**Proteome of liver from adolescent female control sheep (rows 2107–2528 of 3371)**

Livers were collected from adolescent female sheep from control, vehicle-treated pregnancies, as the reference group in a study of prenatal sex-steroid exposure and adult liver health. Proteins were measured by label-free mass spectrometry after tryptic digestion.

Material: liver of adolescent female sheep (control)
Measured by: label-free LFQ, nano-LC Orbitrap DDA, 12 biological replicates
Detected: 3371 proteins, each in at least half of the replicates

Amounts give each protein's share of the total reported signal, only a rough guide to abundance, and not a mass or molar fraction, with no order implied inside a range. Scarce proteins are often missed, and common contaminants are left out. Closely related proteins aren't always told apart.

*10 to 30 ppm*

| Symbol | Name | Matched species |
| --- | --- | --- |
| A0A0K1Z5U1 | Polyprotein 1ab | Porcine reproductive and respiratory syndrome virus |
| ABCA10 | ATP binding cassette subfamily A member 10 | Ovis aries |
| ACOX3 | Acyl-coenzyme A oxidase | Bos taurus |
| ACSL5 | Acyl-CoA synthetase long-chain family member 5 | Bos taurus |
| ALAS1 | 5-aminolevulinate synthase | Ovis aries |
| ALDH1L2 | 10-formyltetrahydrofolate dehydrogenase | Ovis aries |
| AOC1 | Amine oxidase | Equus caballus |
| APRT | Adenine phosphoribosyltransferase | Sus scrofa |
| ATP1B3 | Sodium/potassium-transporting ATPase subunit beta | Ovis aries |
| ATP5C1 | ATP synthase subunit gamma | Sus scrofa |
| B5A5A9 | Tapasin | Ovis aries |
| BDH2 | Dehydrogenase/reductase SDR family member 6 | Bos taurus |
| C2orf72 | Chromosome 2 open reading frame 72 | Bos taurus |
| C4 | Complement component C4 | Ovis aries |
| C6 | Complement C6 | Ovis aries |
| C8A | Complement C8 alpha chain | Ovis aries |
| CAV1 | Caveolin-1 | Ovis aries |
| CBR1 | Carbonyl reductase [NADPH] 1 | Bos taurus |
| CCT6A | Uncharacterized protein | Sus scrofa |
| CDKN1C | Cyclin-dependent kinase inhibitor 1C | Sus scrofa |
| CEP192 | Uncharacterized protein | Ovis aries |
| CFH | Complement factor H | Bos taurus |
| CHDH | Choline dehydrogenase | Ovis aries |
| CLINT1 | Clathrin interactor 1 | Bos taurus |
| CLTA | Clathrin light chain A | Bos taurus |
| CNP | 2,3-cyclic-nucleotide 3-phosphodiesterase | Ovis aries |
| COL6A5 | Collagen type VI alpha 5 chain | Ovis aries |
| COPS8 | COP9 signalosome subunit 8 | Bos taurus |
| COQ3 | Ubiquinone biosynthesis O-methyltransferase, mitochondrial | Ovis aries |
| CSRP1 | Cysteine and glycine rich protein 1 | Ovis aries |
| cyp3A97 | Cytochrome p450 3A97 | Equus caballus |
| CYRIB | CYFIP-related Rac1 interactor B | Bos taurus |
| DHRS3 | Dehydrogenase/reductase 3 | Equus caballus |
| DHX15 | Uncharacterized protein | Sus scrofa |
| DNAJB11 | DnaJ-like protein subfamily B member 11-like protein | Equus caballus |
| ECM1 | Extracellular matrix protein 1 | Ovis aries |
| eIF2aK2 | Interferon-induced double-stranded RNA-activated protein kinase | Ovis aries |
| EIF3E | Eukaryotic translation initiation factor 3 subunit E | Bos taurus |
| EIF3J | Eukaryotic translation initiation factor 3 subunit J | Bos taurus |
| EIF4E | Eukaryotic translation initiation factor 4E | Bos taurus |
| ELP1 | Elongator complex protein 1 | Equus caballus |
| EML2 | Echinoderm microtubule associated protein like 2 | Bos taurus |
| EPB41L4B | Erythrocyte membrane protein band 4.1 like 4B | Bos taurus |
| ETFA | Electron transfer flavoprotein alpha subunit | Equus caballus |
| FAM208B | Family with sequence similarity 208 member B | Ovis aries |
| FAM62A | Extended synaptotagmin 1 | Bos taurus |
| FAM98A | Family with sequence similarity 98 member A | Equus caballus |
| FDXR | NADPH:adrenodoxin oxidoreductase, mitochondrial | Ovis aries |
| FECH | Ferrochelatase | Ovis aries |
| FHIT | Bis(5'-adenosyl)-triphosphatase | Bos taurus |
| FOXP1 | Forkhead box P1 | Sus scrofa |
| FUCA1 | Fucosidase, alpha-L- 1, tissue | Ovis aries |
| GLDC | Glycine cleavage system P protein | Ovis aries |
| GNS | N-acetylglucosamine-6-sulfatase | Capra hircus |
| GRB2 | Growth factor receptor-bound protein 2-like protein | Equus caballus |
| HBS1L | Uncharacterized protein | Bos taurus |
| HDAC6 | Histone deacetylase | Ovis aries |
| HSD17B7 | Hydroxysteroid 17-beta dehydrogenase 7 | Bos taurus |
| KRT7 | Keratin 7 | Ovis aries |
| LAMTOR5 | Ragulator complex protein LAMTOR5 | Bos taurus |
| LOC100296421 | Uncharacterized protein | Bos taurus |
| LOC101110657 | Uncharacterized protein | Ovis aries |
| LOC101113728 | Clusterin | Ovis aries |
| LOC101115345 | Uncharacterized protein | Ovis aries |
| LOC101120001 | Uncharacterized protein | Ovis aries |
| LOC101122262 | Uncharacterized protein | Ovis aries |
| LONP2 | Lon protease homolog 2, peroxisomal | Ovis aries |
| LSM8 | U6 snRNA-associated Sm-like protein LSm8 | Bos taurus |
| MAP2K3 | Mitogen-activated protein kinase kinase 3 | Bos taurus |
| MAPK1 | Mitogen-activated protein kinase 1 | Bos taurus |
| MLIP | Muscular LMNA interacting protein | Ovis aries |
| MPC1 | Mitochondrial pyruvate carrier 1 | Bos taurus |
| MRPS18A | Large ribosomal subunit protein mL66 | Bos taurus |
| MYBBP1A | MYB binding protein 1a | Ovis aries |
| NAGLU | N-acetyl-alpha-glucosaminidase | Bos taurus |
| NAXD | ATP-dependent (S)-NAD(P)H-hydrate dehydratase | Bos taurus |
| NCAPH | Condensin complex subunit 2 | Ovis aries |
| NCLN | Nicalin | Bos taurus |
| NFS1 | Uncharacterized protein | Bos taurus |
| NIF3L1 | NIF3-like protein 1 | Ovis aries |
| NT5DC1 | 5'-nucleotidase domain-containing protein 1 | Bos taurus |
| NUMB | NUMB, endocytic adaptor protein | Ovis aries |
| NUP98 | Nucleoporin 98 | Ovis aries |
| OXSM | 3-oxoacyl-[acyl-carrier-protein] synthase, mitochondrial | Bos taurus |
| PDCD6IP | Programmed cell death 6 interacting protein | Bos taurus |
| PDXDC1 | Pyridoxal dependent decarboxylase domain containing 1 | Ovis aries |
| PEX14 | Peroxisomal biogenesis factor 14 | Sus scrofa |
| PFDN2 | Prefoldin subunit 2 | Bos taurus |
| PFKFB1 | 6-phosphofructo-2-kinase/fructose-2,6-biphosphatase 1 | Ovis aries |
| PFKL | ATP-dependent 6-phosphofructokinase, liver type | Bos taurus |
| PGLYRP1 | Peptidoglycan-recognition protein | Ovis aries |
| PMPCB | Peptidase, mitochondrial processing beta subunit | Ovis aries |
| PNPO | Pyridoxamine 5-phosphate oxidase | Sus scrofa |
| PPM1A | Protein phosphatase, Mg2+/Mn2+ dependent 1A | Sus scrofa |
| PRKAR2A | cAMP-dependent protein kinase regulatory subunit type II alpha | Sus scrofa |
| PRRC2C | Proline rich coiled-coil 2C | Ovis aries |
| PSMB10 | Proteasome subunit beta type | Sus scrofa |
| PSMD10 | Proteasome 26S subunit, non-ATPase 10 | Sus scrofa |
| PTGES3L-AARSD1 | PTGES3L-AARSD1 readthrough | Ovis aries |
| RAD23A | RAD23 homolog A, nucleotide excision repair protein | Sus scrofa |
| RNF168 | E3 ubiquitin-protein ligase RNF168 | Bos taurus |
| RRAS2 | RRAS2 protein | Bos taurus |
| SCRN3 | Secernin 3 | Ovis aries |
| SEC11A | Signal peptidase complex catalytic subunit SEC11A | Bos taurus |
| SF1 | Splicing factor 1 | Sus scrofa |
| SH3GL1 | SH3 domain containing GRB2 like 1, endophilin A2 | Ovis aries |
| SI | Sucrase-isomaltase | Equus caballus |
| STT3B | STT3B protein | Bos taurus |
| SUB1 | SUB1 homolog, transcriptional regulator | Equus caballus |
| SUCLA2 | Succinate--CoA ligase [ADP-forming] subunit beta, mitochondrial | Bos taurus |
| TGM2 | Protein-glutamine gamma-glutamyltransferase 2 | Bos taurus |
| THEM4 | Thioesterase superfamily member 4 | Ovis aries |
| TM9SF2 | Transmembrane 9 superfamily member | Bos taurus |
| TMPO | Uncharacterized protein | Bos taurus |
| TPD52L2 | Tumor protein D52 like 2 | Bos taurus |
| TPP2 | Tripeptidyl-peptidase 2 | Bos taurus |
| TSFM | Elongation factor Ts, mitochondrial | Bos taurus |
| TUBB6 | Tubulin beta-6 chain | Bos taurus |
| UBA5 | Ubiquitin-like modifier-activating enzyme 5 | Bos taurus |
| UBE2I | Ubiquitin conjugating enzyme E2 I | Sus scrofa |
| UBE2V2 | Ubiquitin-conjugating enzyme E2 variant 2 | Bos taurus |
| UBE4B | UBE4B protein | Bos taurus |
| UBFD1 | Ubiquitin family domain containing 1 | Bos taurus |
| UFC1 | Ubiquitin-fold modifier-conjugating enzyme 1 | Bos taurus |
| UFSP2 | UFM1 specific peptidase 2 | Ovis aries |
| VPS18 | VPS18 protein | Bos taurus |
| VPS29 | Vacuolar protein sorting-associated protein 29 | Ovis aries |
| W5NR80 | Uncharacterized protein | Ovis aries |
| W5NT24 | Uncharacterized protein | Ovis aries |
| W5PKM2 | Uncharacterized protein | Ovis aries |
| WASF2 | Actin-binding protein WASF2 | Bos taurus |

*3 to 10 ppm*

| Gene name | Protein name | Organism |
| --- | --- | --- |
| 40 | DNA helicase/primase complex-associated protein | Equine herpesvirus 2 |
| A5JV04 | Stabilin-1 interacting chitinase-like protein | Ovis aries |
| A6QQF5 | Quinone oxidoreductase-like protein 2 | Bos taurus |
| ABCB10 | ATP binding cassette subfamily B member 10 | Bos taurus |
| ABCE1 | ATP binding cassette subfamily E member 1 | Bos taurus |
| ABI1 | Abl interactor 1 | Sus scrofa |
| ACAD8 | Isobutyryl-CoA dehydrogenase, mitochondrial | Bos taurus |
| ACSF2 | Medium-chain acyl-CoA ligase ACSF2, mitochondrial | Bos taurus |
| ACTR3B | ARP3 actin related protein 3 homolog B | Sus scrofa |
| ADI1 | Acireductone dioxygenase | Bos taurus |
| AGL | Glycogen debranching enzyme | Equus caballus |
| AHCYL1 | Adenosylhomocysteinase | Ovis aries |
| AHNAK2 | Uncharacterized protein | Sus scrofa |
| AIP | Peptidylprolyl isomerase | Bos taurus |
| ALAD | Delta-aminolevulinic acid dehydratase | Ovis aries |
| ALCAM | CD166 antigen | Bos taurus |
| ALDH16A1 | Aldehyde dehydrogenase family 16 member A1 | Bos taurus |
| ALDH16A1 | Aldehyde dehydrogenase 16 family member A1 | Sus scrofa |
| AMPD2 | AMP deaminase | Bos taurus |
| ANP32E | Uncharacterized protein | Sus scrofa |
| AP2S1 | AP-2 complex subunit sigma | Bos taurus |
| AP3M1 | AP-3 complex subunit mu-1 | Bos taurus |
| API5 | Apoptosis inhibitor 5 | Equus caballus |
| APOC4 | Apolipoprotein C-IV | Bos taurus |
| APOD | Apolipoprotein D | Sus scrofa |
| ARRB1 | Beta-arrestin-1 | Bos taurus |
| ASPSCR1 | ASPSCR1, UBX domain containing tether for SLC2A4 | Ovis aries |
| ATP6V1C1 | V-type proton ATPase subunit C 1 | Bos taurus |
| ATP6V1G1 | V-type proton ATPase subunit G | Ovis aries |
| ATXN10 | Ataxin 10 | Ovis aries |
| C1S | Complement C1s | Ovis aries |
| CAB39 | Calcium-binding protein 39 | Bos taurus |
| CAMK2B | Calcium/calmodulin-dependent protein kinase type II subunit beta | Bos taurus |
| CATHL1 | Cathelicidin-1 | Ovis aries |
| CATHL2 | Cathelicidin-2 | Ovis aries |
| CBE74_03615 | Phage tail protein | Corynebacterium ulcerans |
| CD2AP | CD2 associated protein | Bos taurus |
| CD302 | CD302 antigen | Bos taurus |
| CD74 | CD74 molecule | Ovis aries |
| CECR5 | Cat eye syndrome chromosome region, candidate 5 isoform 2 | Bos taurus |
| CETN2 | Centrin-2 | Bos taurus |
| CFL2 | Cofilin-2 | Bos taurus |
| CLPB | ClpB homolog, mitochondrial AAA ATPase chaperonin | Ovis aries |
| CLUH | Clustered mitochondria protein homolog | Ovis aries |
| CNP | 2,3-cyclic-nucleotide 3-phosphodiesterase | Sus scrofa |
| COG4 | Conserved oligomeric Golgi complex subunit 4 | Bos taurus |
| COL1A1 | Collagen type I alpha 1 chain | Sus scrofa |
| COPG1 | Coatomer subunit gamma | Ovis aries |
| CPM | Carboxypeptidase M | Sus scrofa |
| CPS1 | Uncharacterized protein | Equus caballus |
| CRHBP | Corticotropin-releasing factor-binding protein | Sus scrofa |
| CSNK2B | Casein kinase II subunit beta | Bos taurus |
| CTBP2 | C-terminal-binding protein 2 | Bos taurus |
| CTNNA2 | CTNNA2 protein | Bos taurus |
| CTSA | Carboxypeptidase | Ovis aries |
| CTSF | Cathepsin F | Ovis aries |
| CTTN | Cortactin | Bos taurus |
| CUTA | CutA divalent cation tolerance homolog | Bos taurus |
| CYBB | Cytochrome b-245 beta chain | Ovis aries |
| CYP1A2 | Cytochrome P450 | Bos taurus |
| CYP7A1 | Cytochrome P450 family 7 subfamily A member 1 | Ovis aries |
| DAD1 | Dolichyl-diphosphooligosaccharide--protein glycosyltransferase subunit DAD1 | Sus scrofa |
| DAZAP1 | Uncharacterized protein | Sus scrofa |
| DDX19A | ATP-dependent RNA helicase DDX19A | Bos taurus |
| DDX21 | Uncharacterized protein | Bos taurus |
| DHCR7 | 7-dehydrocholesterol reductase | Ovis aries |
| DHRS7B | Dehydrogenase/reductase SDR family member 7B | Bos taurus |
| DHRSX | Dehydrogenase/reductase X-linked | Ovis aries |
| DKC1 | Dyskeratosis congenita 1 | Ovis aries |
| DNA2 | DNA replication helicase/nuclease 2 | Equus caballus |
| DNAJB1 | DnaJ homolog subfamily B member 1 | Bos taurus |
| DNASE2 | Deoxyribonuclease-2-alpha | Bos taurus |
| DNMT1 | DNA (cytosine-5)-methyltransferase | Ovis aries |
| DPP4 | Dipeptidyl peptidase 4 | Bos taurus |
| DPP7 | DPP7 protein | Bos taurus |
| DPYSL3 | DPYSL3 protein | Bos taurus |
| DRG1 | Developmentally-regulated GTP-binding protein 1 | Bos taurus |
| DSG2 | Desmoglein 2 | Ovis aries |
| ECH1 | ECH1 protein | Bos taurus |
| EIF2B3 | Eukaryotic translation initiation factor 2B subunit gamma | Ovis aries |
| EIF3C | Eukaryotic translation initiation factor 3 subunit C | Bos taurus |
| EIF3K | Eukaryotic translation initiation factor 3 subunit K | Bos taurus |
| ELAVL1 | ELAV-like protein | Bos taurus |
| EPG5 | Ectopic P-granules autophagy protein 5 homolog | Sus scrofa |
| ERLEC1 | Endoplasmic reticulum lectin 1 | Equus caballus |
| ETF1 | Eukaryotic peptide chain release factor subunit 1 | Bos taurus |
| FADD | FAS-associated death domain protein | Ovis aries |
| FETUB | Fetuin B | Ovis aries |
| FGA | Fibrinogen alpha chain | Bos taurus |
| FLOT2 | Flotillin-2 | Bos taurus |
| FRMPD3 | FERM and PDZ domain containing 3 | Sus scrofa |
| FUSIP1 | FUS interacting protein (Serine/arginine-rich) 1 | Bos taurus |
| FXR1 | FMR1 autosomal homolog 1 | Sus scrofa |
| G6PD | Glucose-6-phosphate 1-dehydrogenase | Ovis aries |
| G6PD | Glucose-6-phosphate 1-dehydrogenase | Sus scrofa |
| GAA | Glucosidase alpha, acid | Ovis aries |
| GBF1 | Golgi brefeldin A resistant guanine nucleotide exchange factor 1 | Ovis aries |
| GFM1 | Elongation factor G, mitochondrial | Ovis aries |
| GGCT | Uncharacterized protein | Ovis aries |
| GHITM | Growth hormone-inducible transmembrane protein-like protein | Equus caballus |
| GK5 | Glycerol kinase 5 (putative) | Ovis aries |
| GLE1 | GLE1, RNA export mediator | Ovis aries |
| GLYR1 | Cytokine-like nuclear factor N-PAC | Bos taurus |
| GMPPA | GDP-mannose pyrophosphorylase A | Ovis aries |
| GNAI3 | G protein subunit alpha i3 | Bos taurus |
| GOSR2 | Uncharacterized protein | Bos taurus |
| GTF3C1 | General transcription factor IIIC subunit 1 | Ovis aries |
| GYS2 | Glycogen [starch] synthase | Ovis aries |
| H6PD | Hexose-6-phosphate dehydrogenase/glucose 1-dehydrogenase | Bos taurus |
| HACL1 | Uncharacterized protein | Sus scrofa |
| HAO2 | Hydroxyacid oxidase 2 | Ovis aries |
| HDAC1 | Histone deacetylase 1 | Bos taurus |
| HIKESHI | Protein Hikeshi | Bos taurus |
| HK1 | Hexokinase 1 | Bos taurus |
| HMGCS1 | 3-hydroxy-3-methylglutaryl coenzyme A synthase | Equus caballus |
| HPX | Hemopexin | Sus scrofa |
| HSD17B2 | Hydroxysteroid 17-beta dehydrogenase 2 | Ovis aries |
| HSPB6 | Heat shock protein family B (small) member 6 | Bos taurus |
| HSPB8 | Heat shock protein beta-8 | Bos taurus |
| IGBP1 | Uncharacterized protein | Ovis aries |
| IGF2R | Cation-independent mannose-6-phosphate receptor | Bos taurus |
| IMPA1 | Inositol monophosphatase 1 | Bos taurus |
| JPT2 | Jupiter microtubule associated homolog 2 | Bos taurus |
| KCMF1 | Potassium channel modulatory factor 1 | Equus caballus |
| KIF13B | Kinesin family member 13B | Ovis aries |
| KIF5B | Kinesin-like protein | Ovis aries |
| L2HGDH | L-2-hydroxyglutarate dehydrogenase | Sus scrofa |
| LAMTOR3 | Ragulator complex protein LAMTOR3 | Bos taurus |
| LCNL1 | Lipocalin like 1 | Bos taurus |
| LGALS8 | Galectin | Bos taurus |
| LIMS1 | LIM and senescent cell antigen-like-containing domain protein | Sus scrofa |
| LMO7 | LIM domain 7 | Ovis aries |
| LOC100068374 | Glycine N-acyltransferase-like protein | Equus caballus |
| LOC100523167 | Olfactory receptor | Sus scrofa |
| LOC101112162 | Beta-hexosaminidase | Ovis aries |
| LOC101119346 | Uncharacterized protein | Ovis aries |
| LOC101119629 | Protein HP-25 homolog 2 | Bos taurus |
| LOC101122794 | Glycylpeptide N-tetradecanoyltransferase | Ovis aries |
| LOC101123159 | Uncharacterized protein | Ovis aries |
| LOC618076 | Uncharacterized protein | Bos taurus |
| LRRC40 | Leucine rich repeat containing 40 | Bos taurus |
| LSM2 | U6 snRNA-associated Sm-like protein LSm2 | Bos taurus |
| LSM3 | U6 snRNA-associated Sm-like protein LSm3 | Bos taurus |
| MAP1B | Microtubule associated protein 1B | Ovis aries |
| MAPK15 | Mitogen-activated protein kinase | Sus scrofa |
| MAPRE1 | Microtubule-associated protein RP/EB family member 1 | Bos taurus |
| MAVS | Mitochondrial antiviral signaling protein | Ovis aries |
| MCM7 | DNA helicase | Ovis aries |
| MGC152281 | MGC152281 protein | Bos taurus |
| MILR1 | Mast cell immunoglobulin like receptor 1 | Equus caballus |
| MKI67 | Marker of proliferation Ki-67 | Ovis aries |
| MMAB | Methylmalonic aciduria (cobalamin deficiency) cblB type | Sus scrofa |
| MOCS1 | Uncharacterized protein | Ovis aries |
| MON2 | MON2 homolog, regulator of endosome-to-Golgi trafficking | Equus caballus |
| MOV10 | Mov10 RISC complex RNA helicase | Ovis aries |
| MPDU1 | Mannose-P-dolichol utilization defect 1 | Bos taurus |
| MPP6 | Membrane palmitoylated protein 6 | Bos taurus |
| MSMO1 | Methylsterol monooxygenase 1 | Sus scrofa |
| MT-ATP8 | ATP synthase F(0) complex subunit 8 | Ovis aries |
| MT-CO1 | Cytochrome c oxidase subunit 1 | Ovis aries |
| MTTP | Microsomal triglyceride transfer protein large subunit | Sus scrofa |
| MTX2 | Metaxin 2 | Bos taurus |
| MX1 | Interferon-induced GTP-binding protein Mx1 | Ovis aries |
| MX2 | Interferon-induced GTP-binding protein Mx2 | Ovis aries |
| NBAS | Neuroblastoma amplified sequence | Ovis aries |
| NCKAP1 | NCK associated protein 1 | Sus scrofa |
| NFIA | Nuclear factor 1 | Bos taurus |
| NID2 | Nidogen 2 | Ovis aries |
| NMRK1 | Nicotinamide riboside kinase 1 | Ovis aries |
| NOP58 | NOP58 ribonucleoprotein | Bos taurus |
| NPLOC4 | NPL4 homolog, ubiquitin recognition factor | Equus caballus |
| NUDT21 | Cleavage and polyadenylation specificity factor subunit 5 | Bos taurus |
| NUP88 | Nucleoporin 88 | Ovis aries |
| OXSR1 | Oxidative stress responsive 1 | Equus caballus |
| PCM1 | Pericentriolar material 1 | Bos taurus |
| PDCD5 | Programmed cell death protein 5 | Bos taurus |
| PDHA1 | Pyruvate dehydrogenase E1 component subunit alpha, somatic form, mitochondrial | Bos taurus |
| PDK2 | Pyruvate dehydrogenase kinase 2 | Ovis aries |
| PDLIM7 | PDZ and LIM domain protein 7 | Bos taurus |
| PF4 | Platelet factor 4 | Ovis aries |
| PFDN1 | Prefoldin subunit 1 | Bos taurus |
| PFDN4 | Prefoldin subunit 4 | Bos taurus |
| PGFS | Uncharacterized protein | Ovis aries |
| PIN1 | Peptidyl-prolyl cis-trans isomerase NIMA-interacting 1 | Bos taurus |
| PLCD1 | 1-phosphatidylinositol 4,5-bisphosphate phosphodiesterase delta-1 | Bos taurus |
| PLXNB2 | Plexin B2 | Bos taurus |
| PML | Promyelocytic leukemia | Ovis aries |
| PNPT1 | Polyribonucleotide nucleotidyltransferase 1 | Bos taurus |
| PPFIBP2 | PPFIA binding protein 2 | Ovis aries |
| PPIE | Peptidyl-prolyl cis-trans isomerase E | Bos taurus |
| PPOX | Protoporphyrinogen oxidase | Ovis aries |
| PPP1CA | Serine/threonine-protein phosphatase | Sus scrofa |
| PPP4R3A | Protein phosphatase 4 regulatory subunit 3A | Equus caballus |
| PPP4R3B | Protein phosphatase 4 regulatory subunit 3B | Equus caballus |
| PPP6C | Serine/threonine-protein phosphatase | Bos taurus |
| PREB | Prolactin regulatory element binding | Bos taurus |
| PRKAR2B | Protein kinase cAMP-dependent type II regulatory subunit beta | Sus scrofa |
| PRMT5 | Protein arginine N-methyltransferase 5 | Bos taurus |
| PRPS1 | Ribose-phosphate pyrophosphokinase 1 | Bos taurus |
| PSPH | Uncharacterized protein | Ovis aries |
| PTGIS | Prostaglandin I2 synthase | Ovis aries |
| PTGS1 | Prostaglandin G/H synthase 1 | Ovis aries |
| PTP4A2 | Uncharacterized protein | Bos taurus |
| PTPN1 | Tyrosine-protein phosphatase non-receptor type | Bos taurus |
| PTPN11 | Tyrosine-protein phosphatase non-receptor type | Equus caballus |
| PTPN12 | Tyrosine-protein phosphatase | Ovis aries |
| PTPN6 | Tyrosine-protein phosphatase non-receptor type | Ovis aries |
| PTRH2 | Peptidyl-tRNA hydrolase 2, mitochondrial | Bos taurus |
| PTRHD1 | Putative peptidyl-tRNA hydrolase PTRHD1 | Bos taurus |
| PXN | Paxillin | Ovis aries |
| Q7M3E8 | Glutathione transferase class mu 4 | Sus scrofa |
| RAB5C | Ras-related protein Rab-5C | Bos taurus |
| RAVER1 | Ribonucleoprotein, PTB binding 1 | Equus caballus |
| RCN2 | Uncharacterized protein | Sus scrofa |
| RDH10 | Retinol dehydrogenase 10 | Bos taurus |
| RELA | NF-kappaB transcription factor p65 subunit | Bos taurus |
| RIC8A | Chaperone Ric-8A | Bos taurus |
| RMND1 | Required for meiotic nuclear division 1 homolog | Ovis aries |
| RNPEP | Arginyl aminopeptidase | Sus scrofa |
| RPS29 | Small ribosomal subunit protein uS14 | Bos taurus |
| S100A13 | Protein S100-A13 | Sus scrofa |
| SART3 | Squamous cell carcinoma antigen recognized by T-cells 3 | Ovis aries |
| SCARB2 | Uncharacterized protein | Ovis aries |
| SCD | Acyl-CoA desaturase | Ovis aries |
| SCFD2 | Sec1 family domain containing 2 | Bos taurus |
| SCPEP1 | Carboxypeptidase | Ovis aries |
| SDF2L1 | Stromal cell-derived factor 2-like protein 1 | Bos taurus |
| SELENOF | Selenoprotein F | Bos taurus |
| SEPTIN8 | Septin-8 | Bos taurus |
| SERPINA3-8 | Serpin A3-8 | Bos taurus |
| SERPINF2 | Alpha-2-antiplasmin | Bos taurus |
| SF3A1 | Splicing factor 3A subunit 1 | Bos taurus |
| SHTN1 | Shootin 1 | Ovis aries |
| SIGMAR1 | Sigma non-opioid intracellular receptor 1 | Bos taurus |
| SIRT2 | SIRT2 protein | Bos taurus |
| SLA-P14 | MHC class I antigen | Sus scrofa |
| SLC25A42 | Solute carrier family 25 member 42 | Bos taurus |
| SLC38A6 | Uncharacterized protein | Sus scrofa |
| SLC9A3R2 | Na(+)/H(+) exchange regulatory cofactor NHE-RF | Bos taurus |
| SMARCA1 | Uncharacterized protein | Equus caballus |
| SMARCA5 | SWI/SNF related, matrix associated, actin dependent regulator of chromatin, subfamily a, member 5 | Equus caballus |
| SMC1A | Structural maintenance of chromosomes protein 1A | Bos taurus |
| SMC3 | Structural maintenance of chromosomes protein | Equus caballus |
| SNRPA | U1 small nuclear ribonucleoprotein A | Bos taurus |
| SNRPC | U1 small nuclear ribonucleoprotein C | Bos taurus |
| SNX3 | Sorting nexin-3 | Bos taurus |
| SOD3 | Superoxide dismutase | Capra hircus |
| SPRYD4 | SPRY domain containing 4 | Bos taurus |
| SRI | Sorcin | Equus caballus |
| SRP14 | Signal recognition particle 14 kDa protein | Bos taurus |
| SRP9 | Signal recognition particle 9 kDa protein | Sus scrofa |
| SSRP1 | FACT complex subunit SSRP1 | Sus scrofa |
| STEAP3 | Uncharacterized protein | Bos taurus |
| SUGP2 | SURP and G-patch domain containing 2 | Ovis aries |
| SYPL1 | Synaptophysin like 1 | Ovis aries |
| TBCD | Tubulin-specific chaperone D | Bos taurus |
| TBRG4 | FAST kinase domain-containing protein 4 | Bos taurus |
| THNSL1 | Threonine synthase like 1 | Ovis aries |
| TIMM44 | Mitochondrial import inner membrane translocase subunit TIM44 | Sus scrofa |
| TM9SF3 | Transmembrane 9 superfamily member | Equus caballus |
| TMED4 | Transmembrane p24 trafficking protein 4 | Sus scrofa |
| TMLHE | Trimethyllysine hydroxylase, epsilon | Ovis aries |
| TNS3 | Tensin 3 | Ovis aries |
| TOLLIP | Toll-interacting protein | Bos taurus |
| TOM1 | Target of myb1 | Bos taurus |
| TOP2A | DNA topoisomerase 2 | Ovis aries |
| TRIM23 | Uncharacterized protein | Bos taurus |
| TRIM28 | Tripartite motif containing 28 | Ovis aries |
| TSN | Translin | Bos taurus |
| TUBA8 | Tubulin alpha chain | Sus scrofa |
| TUBB2B | Tubulin beta-2B chain | Bos taurus |
| U2AF2 | U2 snRNP auxiliary factor large subunit | Ovis aries |
| U5L2X6 | ORF1a polyprotein | Porcine reproductive and respiratory syndrome virus |
| UBE2K | Ubiquitin-conjugating enzyme E2 K | Bos taurus |
| UCHL1 | Ubiquitin carboxyl-terminal hydrolase isozyme L1 | Bos taurus |
| UPF2 | UPF2, regulator of nonsense mediated mRNA decay | Equus caballus |
| VASP | Vasodilator-stimulated phosphoprotein | Bos taurus |
| VTA1 | Vacuolar protein sorting-associated protein VTA1 homolog | Bos taurus |
| W5NTF9 | Uncharacterized protein | Ovis aries |
| W5PFX4 | Uncharacterized protein | Ovis aries |
| W5PIZ6 | Uncharacterized protein | Ovis aries |
| W5PMD2 | Uncharacterized protein | Ovis aries |
| W5PVG9 | Uncharacterized protein | Ovis aries |
| W5PYR3 | Uncharacterized protein | Ovis aries |
| W5Q4H9 | Nucleoside diphosphate kinase | Ovis aries |
| W5QB71 | N-acetylglucosamine-6-phosphate deacetylase | Ovis aries |
| W5QGL0 | Uncharacterized protein | Ovis aries |
| W5QH24 | Uncharacterized protein | Ovis aries |
| WAPL | WAPL cohesin release factor | Sus scrofa |
| WASHC5 | WASH complex subunit 5 | Equus caballus |
| ZW10 | Zw10 kinetochore protein | Ovis aries |